## Saccharomyces cerevisiae ARP3 Actin-related protein 3

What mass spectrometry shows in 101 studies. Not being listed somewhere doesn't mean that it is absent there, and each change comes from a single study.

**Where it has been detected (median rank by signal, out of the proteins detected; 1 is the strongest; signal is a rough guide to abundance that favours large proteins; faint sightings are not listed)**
• meiotic cells — rank 490 of 2600 (1 study)
• cultured cells — rank 530 of 2800 (91 studies, middle half 440 to 640)
• colonies — rank 530 of 2500 (1 study)

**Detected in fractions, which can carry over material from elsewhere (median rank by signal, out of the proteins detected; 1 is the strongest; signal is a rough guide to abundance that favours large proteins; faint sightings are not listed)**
• cultured cells, 78,000 g pellet — rank 190 of 2800 (1 study)
• cultured cells, 24,000 g pellet — rank 230 of 3400 (1 study)
• cultured cells, 12,000 g pellet — rank 280 of 3600 (1 study)
• cultured cells, 1,000 g pellet — rank 300 of 3900 (1 study)
• cultured cells, cytosol — rank 260 of 2600 (1 study)
• cultured cells, 6,000 g pellet — rank 370 of 4000 (1 study)
• cultured cells, 3,000 g pellet — rank 390 of 3900 (1 study)
• cultured cells, soluble fraction — rank 470 of 2700 (3 studies, 460 to 490)
• cultured cells, chromatin — rank 590 of 4000 (1 study)
• cultured cells, insoluble fraction — rank 570 of 3000 (2 studies, 550 to 600)
• cultured cells, nucleus — rank 720 of 3400 (1 study)
• cultured cells, crude membranes — rank 740 of 3500 (1 study)
• cultured cells, mitochondria — rank 700 of 3000 (3 studies, 680 to 760)

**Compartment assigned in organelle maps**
• actin-associated — yeast cells
• actin cytoskeleton — yeast cells

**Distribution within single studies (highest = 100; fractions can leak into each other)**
• fractions of cultured cells: whole 100, crude membranes 90, carbonate-washed membranes 51, ER membranes, Rtn1 immunoisolation 22
• fractions of cultured cells: 100 kDa filter retentate 100, 30 kDa filter retentate 15, 50 kDa filter retentate 14
• fractions of cultured cells: 78,000 g pellet 100, 1,000 g pellet 73, cytosol 69, 24,000 g pellet 62, down to 6,000 g pellet 46

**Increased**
• Saccharomyces cerevisiae chemostat cultures at dilution rate 0.2 per hour; nitrogen limitation (C/N 30) vs carbon limitation: 1.5× (n=2)
• Saccharomyces cerevisiae chemostat cultures at dilution rate 0.2 per hour; nitrogen limitation (C/N 50) vs carbon limitation: 2.1× (n=2)
• Saccharomyces cerevisiae chemostat cultures at dilution rate 0.2 per hour; nitrogen limitation (C/N 115) vs carbon limitation: 2.2× (n=2)
• Saccharomyces cerevisiae cells in culture, treated with bortezomib; heat stress 37 °C for 30 min vs 25 °C, both with bortezomib: 1.7× (n=3)
• mitochondria isolated from Saccharomyces cerevisiae YPH499 cells; 37 °C vs 23 °C in wild type: 1.6× (n=4)

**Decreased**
• sucrose gradient fractions of formaldehyde-crosslinked cytoplasmic extracts from Saccharomyces cerevisiae BY4741 cells; 10 mM 3-AT (15 min) vs untreated, monosome fraction: 2.4× (n=4)

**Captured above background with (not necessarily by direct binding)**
• FTP affinity purifications from Saccharomyces cerevisiae cells; wild-type uS5-FTP pull-down vs FTP alone: quantified only in uS5 wild type (n=4)

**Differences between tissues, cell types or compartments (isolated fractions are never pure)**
• high-speed sedimentation fractions of cross-linked lysate of Saccharomyces cerevisiae cells expressing Myc-tagged Tpk3; pellet vs supernatant fraction, unstressed: 2.7× lower (n=3)
• Saccharomyces cerevisiae cells expressing Elo3 bait grown in SCD complete medium; Elo3-isolated ER membranes vs whole cell lysate: 1.7× lower (n=3)
• Saccharomyces cerevisiae cells expressing Rtn1 bait grown in SCD complete medium; Rtn1-isolated ER membranes vs whole cell lysate: 1.6× lower (n=3)

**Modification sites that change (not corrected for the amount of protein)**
• S388 phosphorylation (P47117): Saccharomyces cerevisiae wild-type cells grown in synthetic dextrose complete medium; nitrogen starvation vs exponential growth, wild type: 3.2× higher (n=6)
• T390 phosphorylation (P47117): Saccharomyces cerevisiae wild-type cells grown in synthetic dextrose complete medium; nitrogen starvation vs exponential growth, wild type: 3.4× higher (n=6)